Title: Lys-Tyr

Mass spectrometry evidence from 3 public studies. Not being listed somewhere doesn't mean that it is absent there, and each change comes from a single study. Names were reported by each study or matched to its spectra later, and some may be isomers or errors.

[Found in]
  jejunum lumen (Homo sapiens) | 1 study
  cultured cells (Veillonella parvula) | 1 study
  small intestine lumen (microbial community with Homo sapiens) | 1 study
  stool (microbial community with Homo sapiens) | 1 study
  feces (microbial community with Homo sapiens) | 1 study

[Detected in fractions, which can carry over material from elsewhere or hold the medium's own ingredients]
  cultured cells, culture medium (Veillonella parvula) | 1 study